gst, Glutathione S-transferase enzyme with thioredoxin-like domain protein in Cupriavidus metallidurans

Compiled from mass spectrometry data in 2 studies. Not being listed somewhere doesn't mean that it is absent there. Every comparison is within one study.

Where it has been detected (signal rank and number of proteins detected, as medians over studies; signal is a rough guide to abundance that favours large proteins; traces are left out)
• cultured cells: no. 480 of 1900 (2 studies, 330 to 630)

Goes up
• copper ions (2 days) vs untreated — Cupriavidus metallidurans CH34 cells in mineral water — 8.5× (n=3)
• copper ions (3 days) vs untreated — Cupriavidus metallidurans CH34 cells in mineral water — 4.9× (n=3)
• copper ions (4 days) vs untreated — Cupriavidus metallidurans CH34 cells in mineral water — 2.8× (n=3)